**Chlorocebus sabaeus Importin subunit alpha (KPNA3) [A0A0D9RYP1]**

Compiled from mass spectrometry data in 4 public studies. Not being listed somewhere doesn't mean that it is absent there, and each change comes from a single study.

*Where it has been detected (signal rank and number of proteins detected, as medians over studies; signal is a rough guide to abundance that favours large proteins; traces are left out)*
- COS-7 cells: no. 1400 of 7900 (1 study)
- Vero E6 cells: no. 1300 of 5100 (2 studies, 710 to 1900)
- Vero E6 cells (Chlorocebus sabaeus with Severe acute respiratory syndrome coronavirus 2): no. 2300 of 4400 (3 studies, 600 to 2400)